**Isopropylmalate dehydrogenase-like domain-containing protein (OsJ_15196), Oryza sativa [A0A8J8XLC9]**

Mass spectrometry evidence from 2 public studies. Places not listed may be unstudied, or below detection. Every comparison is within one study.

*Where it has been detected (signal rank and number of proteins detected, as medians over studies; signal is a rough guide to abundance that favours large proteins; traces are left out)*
- leaf: rank 2000 of 7700 (2 studies, 1500 to 2500)
- seed: rank 2900 of 6000 (1 study)

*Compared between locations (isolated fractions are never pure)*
- seed vs leaf — Oryza sativa — 2.7-fold lower (n=3)